## Tung oil versus BSA vehicle in mouse mPDAC1 pancreatic cancer cells cultured in RPMI: lipidome changes

Tung oil is rich in alpha-eleostearic acid, a conjugated 18:3 polyunsaturated fatty acid that can promote lipid peroxidation and ferroptosis once incorporated into membranes. Mouse pancreatic cancer cells (mPDAC1, Kras G12D; Trp53-null) grown in standard RPMI medium were given tung oil conjugated to BSA or fatty acid-free BSA for 24 hours. Cellular lipids were then profiled by reversed-phase LC-MS/MS in positive ion mode.

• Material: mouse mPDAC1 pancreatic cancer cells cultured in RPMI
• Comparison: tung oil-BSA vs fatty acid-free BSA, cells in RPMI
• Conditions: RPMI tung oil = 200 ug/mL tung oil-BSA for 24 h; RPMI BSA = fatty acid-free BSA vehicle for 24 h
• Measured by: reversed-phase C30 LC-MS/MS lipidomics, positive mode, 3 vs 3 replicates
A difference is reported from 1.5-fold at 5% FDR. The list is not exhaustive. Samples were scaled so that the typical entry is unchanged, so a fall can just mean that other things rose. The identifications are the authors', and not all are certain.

Of 667 compounds compared, 43 were higher and none lower in “RPMI tung oil” than in “RPMI BSA”.

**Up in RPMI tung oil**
PC 37:9: 570×, 3/3 agree, q=0.0002; PE 40:9: 560×, 3/3 agree, q=0.0002; PC 35:3: 190×, 3/3 agree, q=0.0002; PC O-32:3: 87×, 3/3 agree, q=0.003; PE O-40:8: 35×, 3/3 agree, q=0.002; TG O-16:0_16:0_18:3: 33×, 3/3 agree, q=0.001; PC 36:7: 28×, 3/3 agree, q=0.0008; HexCer 42:4;O2: 20×, 3/3 agree, q=0.002; TG 12:0_18:3_20:0: 18×, 3/3 agree, q=0.0002; PE 18:3_18:2: 16×, 3/3 agree, q=0.002; PC 32:3: 15×, 3/3 agree, q=0.0002; PE 18:3_20:4: 14×, 3/3 agree, q=0.003; PE P-16:1/22:5: 9.7×, 3/3 agree, q=0.006; TG 52:7: 7.9×, 3/3 agree, q=0.0006; PC 33:5: 7.5×, 3/3 agree, q=0.03; TG 18:2_22:6_22:6: 7.4×, 3/3 agree, q=0.01; PE P-18:3/20:4: 7.4×, 3/3 agree, q=0.02; PC P-13:1_22:6: 7.3×, 3/3 agree, q=0.02; PC 34:5: 6.5×, 3/3 agree, q=0.005; PC O-38:7: 5.8×, 3/3 agree, q=0.0008; TG 12:0_16:3_20:0: 5.6×, 3/3 agree, q=0.0008; PC 30:3: 5.5×, 3/3 agree, q=0.0008; PC O-18:4/20:3: 5.4×, 3/3 agree, q=0.002; PC 16:3_16:0: 5.1×, 3/3 agree, q=0.001.
TG 18:1_18:4_20:4: 4.6×, 3/3 agree, q=0.0007; PC 32:4: 4.3×, 3/3 agree, q=0.002; PC O-40:8: 4.2×, 3/3 agree, q=0.003; TG 14:1_18:1_22:6: 3.7×, 3/3 agree, q=0.001; PC O-34:2: 3.5×, 3/3 agree, q=0.02; TG O-18:1_16:0_16:3: 3.2×, 3/3 agree, q=0.004; PC 34:2: 3.1×, 3/3 agree, q=0.001; PC 36:5: 3×, 3/3 agree, q=0.01; TG O-16:0_16:0_20:4: 3×, 3/3 agree, q=0.002; TG 16:1_18:0_18:3: 2.5×, 3/3 agree, q=0.004; HexCer 42:3;O2: 2.5×, 3/3 agree, q=0.04; PC 18:2_18:1: 2.3×, 3/3 agree, q=0.002; TG 18:1_18:3_20:4: 2.2×, 3/3 agree, q=0.01; PC 34:3: 2.1×, 3/3 agree, q=0.004; PC O-34:4: 2×, 3/3 agree, q=0.02; PC 36:3: 1.9×, 3/3 agree, q=0.03; TG 14:1_44:7: 1.9×, 3/3 agree, q=0.03; DG 18:1_18:2: 1.9×, 3/3 agree, q=0.04; PC 32:2: 1.6×, 3/3 agree, q=0.03.

The rises are dominated by highly unsaturated phospholipids and lipids annotated with an 18:3 chain, such as PE 18:3_18:2, PE 18:3_20:4 and TG O-16:0_16:0_18:3, consistent with uptake of the oil's 18:3 fatty acid into complex lipids. The annotations do not distinguish eleostearic acid from other 18:3 isomers, and some sum-composition assignments are tentative. Very large folds reflect species near the detection limit in vehicle-treated cells.